Polar metabolites in human maternal serum during pregnancy and in umbilical cord blood (HILIC positive mode)

Blood was drawn from pregnant women in a Los Angeles birth cohort at each trimester and at delivery, and cord blood was collected from their newborns at birth. The cohort was set up to study how air pollution and other environmental exposures relate to placental function and birth outcomes. Protein was precipitated with acetonitrile and the extracts were profiled by untargeted hydrophilic-interaction chromatography and mass spectrometry in positive ion mode. Maternal and cord samples are combined here.

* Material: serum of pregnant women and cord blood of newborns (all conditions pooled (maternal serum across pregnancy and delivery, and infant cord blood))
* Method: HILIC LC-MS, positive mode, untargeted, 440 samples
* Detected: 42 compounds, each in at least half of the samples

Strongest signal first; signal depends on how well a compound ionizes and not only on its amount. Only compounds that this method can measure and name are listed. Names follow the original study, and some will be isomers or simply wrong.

| Name | Detected in |
| --- | --- |
| Creatinine | 440/440 |
| Glutamine | 440/440 |
| Tryptophan | 440/440 |
| Carnitine | 440/440 |
| Arginine | 440/440 |
| CAR 2:0 | 440/440 |
| Serine | 440/440 |
| Hypoxanthine | 437/440 |
| Methionine | 440/440 |
| Citrulline | 439/440 |
| Glutamic acid | 430/440 |
| Taurine | 440/440 |
| Kynurenine | 440/440 |
| Uric acid | 440/440 |
| Bilirubin | 437/440 |
| Phenylpyruvic acid | 440/440 |
| Inosine | 401/440 |
| Adenosine | 356/440 |
| Trigonelline | 414/440 |
| N-Acetylputrescine | 439/440 |
| Nicotinamide | 438/440 |
| CAR 12:0 | 421/440 |
| Methyl indole-3-acetate | 403/440 |
| Cortisol | 431/440 |
| N-Acetyllysine | 439/440 |
| Uracil | 424/440 |
| Guanidinosuccinic acid | 367/440 |
| gamma-Linolenic acid | 436/440 |
| 5-Hydroxytryptophan | 432/440 |
| Pantothenic acid | 394/440 |
| Carnosine | 306/440 |
| Adenine | 403/440 |
| Allantoin | 296/440 |
| Guanosine | 308/440 |
| 2-Oxobutanoic acid | 258/440 |
| Cytidine 2',3'-cyclic phosphate | 296/440 |
| Thyroxine | 237/440 |
| Cysteinesulfinic acid | 394/440 |
| 4-Guanidinobutanoic acid | 398/440 |
| Glutathione | 238/440 |
| Spermidine | 413/440 |
| Nicotine | 420/440 |

The most intense signals are creatinine, glutamine, tryptophan, carnitine and arginine, which are typical abundant circulating small molecules. Acetylcarnitine and the tryptophan breakdown product kynurenine also appear. Nicotine was detected at low intensity, which fits an exposure cohort that may include smokers or people exposed to smoke, though the pooled data do not show which samples it came from. The 440 samples include repeated draws from the same mothers across pregnancy and at delivery, plus cord blood, so they represent fewer individuals than samples.